NCU09808 (Dynamin-1) in Neurospora crassa

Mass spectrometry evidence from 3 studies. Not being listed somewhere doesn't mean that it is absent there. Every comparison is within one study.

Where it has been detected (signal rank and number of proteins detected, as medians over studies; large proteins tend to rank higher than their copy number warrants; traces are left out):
* conidia: #280 of 3600 (1 study)
* mycelium: #380 of 3600 (1 study)
* cultured cells: #420 of 3200 (2 studies, 240 to 610)